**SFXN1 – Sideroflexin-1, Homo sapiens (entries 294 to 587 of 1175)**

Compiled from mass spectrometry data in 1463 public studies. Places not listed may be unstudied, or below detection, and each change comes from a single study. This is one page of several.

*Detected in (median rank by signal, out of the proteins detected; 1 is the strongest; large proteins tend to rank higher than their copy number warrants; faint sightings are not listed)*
Expi293F cells: no. 600 of 3400 (1 study)
N/TERT-1 keratinocytes: no. 860 of 6900 (1 study)
THP-1 cells (Homo sapiens with Semliki Forest virus): no. 730 of 4900 (1 study)
HCT-15 cells: no. 800 of 5900 (2 studies, 670 to 920)
SUP-T1 cells: no. 540 of 2700 (2 studies, 520 to 560)
SK-MEL-147 cells: no. 930 of 8000 (1 study)
prostate tumor xenograft: no. 410 of 1500 (1 study)
bone marrow mesenchymal stromal cells: no. 730 of 4800 (2 studies, 640 to 820)
LNCaP-abl cells: no. 460 of 1900 (1 study)
iPSC-derived cardioids: no. 710 of 4600 (1 study)
CD34+ hematopoietic stem/progenitor cells: no. 880 of 7000 (1 study)
HBEC3-KT cells: no. 720 of 4600 (1 study)
C3A cells: no. 620 of 3400 (1 study)
MM6 cells: no. 820 of 5900 (1 study)
AMO-1 cells: no. 670 of 3900 (2 studies, 450 to 900)
AML blasts: no. 810 of 5800 (2 studies, 260 to 1400)
astrocytes: no. 680 of 4000 (3 studies, 390 to 860)
MOLT-16 cells: no. 620 of 3400 (1 study)
Jurkat cells: no. 830 of 5900 (18 studies, middle half 570 to 980)
intracellular in epithelial cells (Pseudomonas aeruginosa with Homo sapiens): no. 700 of 4200 (1 study)
aortic smooth muscle cells: no. 780 of 5300 (1 study)
1BR3-hTERT cells: no. 930 of 7400 (1 study)
cortical plate: no. 550 of 2600 (1 study)
leukemic stem/progenitor cells: no. 970 of 7800 (1 study)
HEK293T cells (Homo sapiens with Human immunodeficiency virus 1): no. 310 of 800 (1 study)
22Rv1 cells: no. 780 of 5100 (9 studies, middle half 380 to 860)
paraganglioma: no. 640 of 3500 (1 study)
amniotic fluid cells: no. 570 of 2700 (1 study)
U-87 MG cells: no. 800 of 5200 (4 studies, 500 to 1100)
B-ALL cells: no. 470 of 1800 (1 study)
U2OS cells: no. 770 of 4800 (20 studies, middle half 580 to 890)
iPSC-derived neural cells: no. 1000 of 8300 (1 study)
Caco-2 cells (Homo sapiens with Severe acute respiratory syndrome coronavirus 2): no. 790 of 5100 (4 studies, 550 to 1200)
acute myeloid leukemia cells: no. 730 of 4300 (1 study)
NCI-H23 cells: no. 820 of 5400 (2 studies, 470 to 1200)
limbal epithelial stem cells: no. 720 of 4100 (1 study)
LNCaP AI cells: no. 920 of 6700 (1 study)
OVSAHO cells: no. 790 of 5000 (1 study)
MD55A3 cells: no. 980 of 7700 (1 study)
Panc-1 cells: no. 840 of 5600 (8 studies, middle half 480 to 1100)
MM.1S cells: no. 850 of 5600 (8 studies, middle half 720 to 1200)
interventricular septum: no. 830 of 5400 (1 study)
Burkitt lymphoma tumor: no. 790 of 4900 (1 study)
Ramos cells: no. 760 of 4500 (5 studies, 400 to 2100)
iPSC-derived podocytes: no. 660 of 3400 (1 study)
EGI-1 cells: no. 860 of 5800 (1 study)
LN-18 cells: no. 540 of 2300 (1 study)
valve interstitial cells: no. 990 of 7600 (1 study)
hTERT-BJ-5ta fibroblasts: no. 550 of 2300 (1 study)
nasal mucosa: no. 720 of 4000 (1 study)
DLD-1 cells: no. 740 of 4200 (8 studies, middle half 600 to 800)
Kasumi-1 cells: no. 820 of 5200 (2 studies, 760 to 880)
meninges: no. 560 of 2400 (1 study)
cytotrophoblast progenitor cells: no. 620 of 2900 (1 study)
pelvis bone marrow: no. 850 of 5500 (1 study)
differentiated SH-SY5Y cells: no. 420 of 1300 (1 study)
SKOV3-IP1 cells: no. 910 of 6300 (1 study)
HAP1 cells: no. 960 of 7000 (12 studies, middle half 800 to 1300)
A375R cells: no. 860 of 5600 (1 study)
patient-derived glioblastoma cells: no. 740 of 4100 (1 study)
HSC-6 cells: no. 660 of 3200 (1 study)
B cells: no. 620 of 2900 (3 studies, 420 to 2800)
SKM-1 cells: no. 900 of 6000 (1 study)
BE(2)-C cells: no. 860 of 5400 (2 studies, 230 to 1500)
granulosa cells: no. 740 of 4000 (4 studies, 440 to 770)
giant cell tumor of bone cells: no. 980 of 7000 (1 study)
A549-hACE2 cells: no. 960 of 6700 (1 study)
Caki-2 cells: no. 540 of 2100 (2 studies, 280 to 800)
BT40 cells: no. 800 of 4600 (1 study)
A549-hACE2 cells (Homo sapiens with Severe acute respiratory syndrome coronavirus 2): no. 970 of 6700 (1 study)
WPMY-1 cells: no. 660 of 3100 (1 study)
JeKo-1 cells: no. 890 of 5500 (1 study)
testis: no. 750 of 3900 (2 studies, 440 to 1000)
iPSC-derived neuronal cells: no. 1100 of 7600 (1 study)
proximal tubular epithelial cells: no. 960 of 6400 (1 study)
RMG-1 cells: no. 610 of 2500 (1 study)
H1299 cells: no. 1000 of 7300 (3 studies, 300 to 1400)
nasal epithelium ALI culture (Homo sapiens with Severe acute respiratory syndrome coronavirus 2): no. 800 of 4300 (1 study)
BPH1 cells: no. 480 of 1600 (1 study)
OCI-AML3 cells: no. 800 of 4300 (3 studies, 590 to 860)
embryonic stem cells: no. 1000 of 7100 (6 studies, 380 to 3100)
liver sinusoidal endothelial cells: no. 1000 of 6800 (1 study)
jejunal mucosa: no. 980 of 6400 (1 study)
MV4-11 cells: no. 970 of 6300 (6 studies, 580 to 1100)
tubulointerstitium: no. 440 of 1300 (1 study)
HPAF-II cells: no. 640 of 2700 (3 studies, 590 to 790)
NB1 cells: no. 1100 of 8300 (2 studies, 680 to 1600)
OCI-AML5 cells: no. 940 of 5900 (1 study)
SK-MEL-239 cells: no. 840 of 4700 (1 study)
pancreatic β-like cell spheroids: no. 600 of 2400 (1 study)
osteosarcoma cells: no. 1000 of 7100 (1 study)
iPSC-derived skeletal muscle cells: no. 420 of 1200 (1 study)
VCaP cells: no. 980 of 6300 (2 studies, 820 to 1100)
PL45 cells: no. 620 of 2500 (1 study)
iPSC-derived cardiomyocyte differentiation culture: no. 820 of 4400 (1 study)
cardiac endothelial cells: no. 1100 of 8400 (1 study)
451Lu cells: no. 780 of 4000 (1 study)
WaGa cells (Homo sapiens with Merkel cell polyomavirus): no. 800 of 4200 (1 study)
oocytes: no. 540 of 1900 (1 study)
Huh-7 Lunet cells: no. 650 of 2700 (1 study)
thymus: no. 690 of 3100 (1 study)
H292 cells: no. 510 of 1700 (1 study)
SK-MEL-2 cells: no. 1000 of 6600 (1 study)
glioblastoma tumor: no. 710 of 3100 (1 study)
bone marrow plasma cells: no. 890 of 4900 (2 studies, 710 to 1100)
NCI-H929 cells: no. 1200 of 8500 (1 study)
SK-N-BE(2) cells (Homo sapiens with Human alphaherpesvirus 3): no. 940 of 5600 (1 study)
ML-2 cells: no. 960 of 5800 (1 study)
glioblastoma cells: no. 760 of 3600 (7 studies, 410 to 1100)
NCI-H1650 cells: no. 730 of 3300 (1 study)
WM239A cells: no. 1100 of 7200 (1 study)
SW620 cells: no. 900 of 5000 (6 studies, 470 to 1100)
EA.hy926 cells: no. 1100 of 7900 (2 studies, 1000 to 1200)
nasal epithelium ALI culture: no. 830 of 4300 (1 study)
skeletal muscle myotubes: no. 740 of 3400 (2 studies, 730 to 760)
HPNE cells: no. 900 of 4900 (1 study)
skeletal muscle organoids: no. 390 of 920 (1 study)
UM-UC-3 cells: no. 820 of 4100 (2 studies, 560 to 1100)
SK-N-SH cells: no. 740 of 3300 (1 study)
cerebellar cortex: no. 430 of 1100 (2 studies, 340 to 530)
SeAx cells: no. 760 of 3500 (1 study)
C-28/I2 cells: no. 800 of 3800 (1 study)
intervertebral disc (Homo sapiens with Mycobacterium tuberculosis): no. 480 of 1400 (1 study)
retinal pigment epithelium: no. 1100 of 7100 (1 study)
left ventricle: no. 920 of 5000 (5 studies, 700 to 1000)
MOLM-13 cells: no. 900 of 4800 (4 studies, 260 to 1200)
iPSC-derived midbrain progenitor cells: no. 1100 of 6700 (1 study)
T-ALL cells: no. 900 of 4800 (2 studies, 740 to 1100)
right atrium: no. 940 of 5200 (2 studies, 760 to 1100)
brain microvascular endothelial cells: no. 910 of 4900 (5 studies, 520 to 1100)
umbilical cord blood: no. 610 of 2200 (1 study)
EBC-1 cells: no. 920 of 5000 (2 studies, 740 to 1100)
pancreatic stellate cells: no. 850 of 4200 (1 study)
D283 Med cells: no. 1300 of 9600 (1 study)
HFF-1 cells: no. 900 of 4700 (4 studies, 870 to 1100)
RERF-LC-KJ cells: no. 750 of 3300 (1 study)
Panc 10.05 cells: no. 980 of 5500 (1 study)
diffuse intrinsic pontine glioma cells: no. 680 of 2600 (1 study)
OE19 cells: no. 760 of 3200 (1 study)
KCNR cells: no. 1200 of 8700 (1 study)
HD-MB03 cells: no. 880 of 4300 (2 studies, 620 to 1100)
SiHa cells (Homo sapiens with Human papillomavirus type 16): no. 840 of 3900 (1 study)
HFE cells: no. 550 of 1700 (1 study)
ovarian tumor: no. 1100 of 7300 (3 studies, 900 to 1700)
KBM-7 cells: no. 1200 of 7500 (1 study)
HUVEC: no. 1000 of 6000 (7 studies, 310 to 1600)
red blood cells: no. 310 of 550 (1 study)
A549 cells (Homo sapiens with Severe acute respiratory syndrome coronavirus 2): no. 850 of 4100 (4 studies, 740 to 1300)
SD-1 cells: no. 1000 of 5700 (1 study)
T24 cells: no. 1000 of 5700 (3 studies, 640 to 1800)
umbilical vein endothelial cells: no. 860 of 4100 (6 studies, 420 to 2300)
ReN-derived astrocytes: no. 650 of 2300 (1 study)
MOLT-4 cells: no. 1000 of 5600 (2 studies, 940 to 1100)
mammary xenograft tumor (Homo sapiens with Mus musculus): no. 1200 of 8100 (1 study)
triple-negative breast cancer cells: no. 640 of 2300 (1 study)
tumor pericytes: no. 1000 of 5600 (1 study)
JHOC-5 cells: no. 1100 of 6900 (2 studies, 1100 to 1200)
colorectal cancer organoids: no. 930 of 4600 (4 studies, 200 to 1300)
pancreatic islets: no. 1000 of 5800 (2 studies, 850 to 1200)
left atrium: no. 1000 of 5300 (1 study)
SW48 cells: no. 800 of 3400 (1 study)
JJN-3 cells: no. 1300 of 8400 (1 study)
SNU-387 cells: no. 1100 of 6300 (2 studies, 710 to 1500)
ABC-1 cells: no. 800 of 3300 (1 study)
Tig120 fibroblasts: no. 820 of 3500 (1 study)
AC16 cells: no. 1100 of 6500 (2 studies, 670 to 1600)
MDA-MB-231 cells: no. 940 of 4500 (37 studies, middle half 700 to 1200)
Huh7 cells (Homo sapiens with Poliovirus): no. 590 of 1800 (1 study)
Capan-2 cells: no. 690 of 2400 (3 studies, 470 to 870)
KMS-34 cells: no. 960 of 4700 (1 study)
anterior lens capsule: no. 1000 of 5500 (1 study)
H226 cells: no. 790 of 3100 (1 study)
SK-BR-3 cells: no. 1100 of 5600 (3 studies, 950 to 1400)
white matter: no. 630 of 2000 (6 studies, 300 to 1300)
CD4+CCR6+ T cells: no. 1000 of 5000 (1 study)
embryoid bodies: no. 1200 of 7200 (1 study)
HepaRG cells: no. 670 of 2200 (3 studies, 480 to 690)
SK-N-SH cells (Homo sapiens with Severe acute respiratory syndrome coronavirus 2): no. 970 of 4600 (1 study)
92-1 cells: no. 780 of 2900 (1 study)
LUHMES cells: no. 980 of 4700 (2 studies, 770 to 1200)
peripheral blood mononuclear cells: no. 1100 of 5900 (5 studies, 360 to 1400)
HEL92.1.7 cells: no. 1100 of 5800 (1 study)
SCC-25 cells: no. 820 of 3300 (1 study)
SUIT-2 cells: no. 690 of 2300 (2 studies, 680 to 700)
KM12 cells: no. 1100 of 5500 (2 studies, 900 to 1200)
hTERT RPE-1 cells: no. 1200 of 7100 (3 studies, 580 to 1800)
pancreatic neuroendocrine neoplasm: no. 1200 of 7000 (1 study)
keratinocytes: no. 930 of 4100 (6 studies, 700 to 1000)
MDA-MB-435 cells: no. 660 of 2000 (1 study)
SK-N-SH cells (Homo sapiens with West Nile virus): no. 830 of 3200 (1 study)
iPSC-derived myoblasts: no. 1100 of 5700 (1 study)
N/TERT keratinocytes: no. 1000 of 4700 (1 study)
OCI-Ly1 cells: no. 1300 of 7900 (1 study)
THP-1 cells: no. 980 of 4400 (20 studies, middle half 830 to 1100)
HUVEC-CS cells: no. 1100 of 5900 (1 study)
OE33 cells: no. 1000 of 4600 (2 studies, 990 to 1000)
EOL-1 cells: no. 1100 of 5900 (1 study)
SK-N-SH cells (Homo sapiens with Japanese encephalitis virus): no. 840 of 3200 (1 study)
epithelial cells: no. 800 of 2900 (1 study)
mesenchymal stem cells: no. 1000 of 4800 (4 studies, 480 to 1700)
CFPAC-1 cells: no. 700 of 2200 (2 studies, 690 to 720)
urothelial tumor cells: no. 920 of 3700 (1 study)
HGEK-16 gingival keratinocytes (Homo sapiens with Aggregatibacter actinomycetemcomitans): no. 870 of 3300 (1 study)
skin organoid epidermis: no. 1300 of 7100 (1 study)
MAST109 cells: no. 1400 of 8700 (1 study)
rectal cancer: no. 960 of 4000 (1 study)
NALM-6 cells: no. 1400 of 8100 (1 study)
urothelial tumoroids: no. 940 of 3800 (1 study)
NCI-H1975 cells: no. 1100 of 5500 (2 studies, 920 to 1400)
adipocytes: no. 940 of 3700 (2 studies, 870 to 1000)
HGEK-16 gingival keratinocytes: no. 850 of 3100 (1 study)
breast cell lines: no. 740 of 2300 (1 study)
NBL-S cells: no. 960 of 3900 (1 study)
U937 cells: no. 1200 of 5800 (5 studies, 650 to 1900)
MO3.13 cells: no. 660 of 1800 (4 studies, 600 to 980)
metastatic tumor: no. 700 of 2100 (1 study)
C1R cells: no. 730 of 2200 (1 study)
imBMEP-A cells: no. 920 of 3500 (1 study)
KGN cells: no. 1000 of 4100 (3 studies, 950 to 1300)
bronchial epithelial cells (Homo sapiens with Severe acute respiratory syndrome-related coronavirus): no. 1100 of 5400 (1 study)
Huh7 cells (Homo sapiens with Zika virus): no. 660 of 1800 (1 study)
aortic endothelial cells: no. 1200 of 6100 (2 studies, 950 to 1500)
HaCaT cells: no. 890 of 3200 (8 studies, middle half 830 to 1100)
A673 cells: no. 1200 of 5900 (2 studies, 1000 to 1400)
RPE1 cells: no. 870 of 3000 (5 studies, 690 to 2100)
NT2 cells: no. 1200 of 6100 (2 studies, 1100 to 1400)
peripheral blood leukemia cells: no. 1200 of 5600 (3 studies, 1200 to 1500)
breast tumor: no. 1000 of 4100 (7 studies, 570 to 1700)
luminal progenitor cells: no. 1200 of 5800 (1 study)
stem cell-derived islets: no. 1100 of 4700 (1 study)
monocytes (Homo sapiens with Zika virus): no. 850 of 2800 (1 study)
RKO cells: no. 1200 of 5200 (9 studies, middle half 1100 to 1500)
teratoma: no. 940 of 3400 (1 study)
HGEK-16 gingival keratinocytes (Homo sapiens with Aggregatibacter aphrophilus with Aggregatibacter actinomycetemcomitans): no. 920 of 3300 (1 study)
lung tumor: no. 1100 of 4700 (5 studies, 560 to 1700)
pancreas: no. 1100 of 4500 (5 studies, 1000 to 1900)
thyroid gland: no. 1000 of 4000 (3 studies, 560 to 1200)
terminal ileum: no. 630 of 1500 (1 study)
head and neck squamous cell carcinoma tumor: no. 1500 of 9200 (1 study)
OVCAR-8 cells: no. 1300 of 6000 (3 studies, 230 to 2200)
spinal cord: no. 460 of 820 (1 study)
coronary artery smooth muscle cells: no. 970 of 3600 (2 studies, 920 to 1000)
HK-2 cells (Homo sapiens with Severe acute respiratory syndrome coronavirus 2): no. 1100 of 4300 (1 study)
MUTZ-3 cells: no. 1000 of 4200 (1 study)
3D bone model: no. 940 of 3300 (1 study)
blood neutrophils: no. 960 of 3500 (10 studies, middle half 710 to 1500)
U1 cells (Homo sapiens with Human immunodeficiency virus 1): no. 1300 of 6400 (1 study)
bronchoalveolar lavage fluid: no. 1100 of 4600 (1 study)
iris: no. 860 of 2800 (1 study)
SNU-C5 cells (Homo sapiens with Escherichia coli): no. 1600 of 9100 (1 study)
macrophages: no. 980 of 3600 (2 studies, 440 to 1500)
H1944 cells: no. 840 of 2700 (1 study)
midbrain organoids: no. 1100 of 4400 (2 studies, 400 to 1800)
lung adenocarcinoma cells: no. 1400 of 7100 (2 studies, 190 to 2600)
dermal fibroblasts: no. 1200 of 5300 (10 studies, middle half 1100 to 1900)
adrenal medulla: no. 810 of 2400 (1 study)
KARPAS-45 cells: no. 950 of 3400 (1 study)
ChiPS4 cells: no. 1000 of 3900 (1 study)
dermal lymphatic endothelial cells: no. 1100 of 4600 (1 study)
MNT-1 cells: no. 1300 of 5800 (2 studies, 900 to 1600)
articular chondrocytes: no. 1400 of 7200 (1 study)
peripheral blood AML blasts: no. 1200 of 5500 (1 study)
gingival fibroblasts (Homo sapiens with Human alphaherpesvirus 1): no. 1200 of 5200 (1 study)
tumor-associated macrophages: no. 1100 of 4700 (2 studies, 830 to 1400)
ES-2 cells: no. 1200 of 4800 (1 study)
P12-ICHIKAWA cells: no. 960 of 3300 (1 study)
HSB-2 cells: no. 960 of 3300 (1 study)
HGEK-16 gingival keratinocytes (Homo sapiens with Aggregatibacter aphrophilus): no. 960 of 3300 (1 study)
LN-229 cells: no. 900 of 2900 (1 study)
HLE-B3 cells: no. 1100 of 4600 (1 study)
Mast97 cells: no. 1600 of 8700 (1 study)
A431 cells: no. 1300 of 6200 (4 studies, 550 to 1600)
IGROV1 cells: no. 1200 of 5200 (1 study)
Ishikawa cells: no. 1200 of 5400 (2 studies, 1100 to 1400)
organotypic epidermis: no. 1400 of 6700 (1 study)
left ventricle myocardium: no. 890 of 2700 (2 studies, 860 to 920)
pancreatic cancer cell lines: no. 1000 of 3500 (1 study)
THP-1 macrophages: no. 1200 of 4800 (8 studies, middle half 930 to 1800)
soleus muscle: no. 1200 of 4700 (2 studies, 1000 to 1300)
MDA-MB-468 cells: no. 1300 of 5600 (5 studies, 700 to 2300)
bronchial epithelial cells (Homo sapiens with Severe acute respiratory syndrome coronavirus 2): no. 1200 of 5400 (1 study)
pancreatic tumor: no. 1200 of 5100 (4 studies, 940 to 3000)
tonsil: no. 1000 of 3600 (2 studies, 800 to 1300)
colon: no. 1100 of 4300 (8 studies, middle half 1100 to 1300)
bone marrow stromal stem cells: no. 1000 of 3700 (1 study)
T47D cells: no. 1100 of 3800 (7 studies, 540 to 2400)
brown adipocytes: no. 950 of 3100 (1 study)
fibroblasts: no. 1300 of 5700 (6 studies, 540 to 2400)
cervical squamous cell carcinoma cells: no. 1400 of 6300 (1 study)
HPAC cells: no. 850 of 2400 (3 studies, 670 to 1400)
osteoblasts: no. 1500 of 7100 (1 study)
BT-549 cells: no. 1500 of 7000 (3 studies, 1100 to 2000)
iPS cells: no. 1000 of 3400 (5 studies, 870 to 1200)
iPSC-derived macrophages: no. 1200 of 4500 (4 studies, 860 to 1800)